## Macaca fascicularis Calcium/calmodulin dependent protein kinase kinase 1 (CAMKK1)

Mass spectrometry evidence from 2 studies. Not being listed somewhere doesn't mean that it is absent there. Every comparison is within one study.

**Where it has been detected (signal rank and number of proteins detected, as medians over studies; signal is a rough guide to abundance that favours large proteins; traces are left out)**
cerebral cortex: rank 1200 of 5300 (1 study)
spinal cord: rank 1800 of 5200 (1 study)

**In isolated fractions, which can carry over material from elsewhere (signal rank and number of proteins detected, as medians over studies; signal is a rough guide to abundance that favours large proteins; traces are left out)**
cerebral cortex, synaptosomes: rank 960 of 7900 (1 study)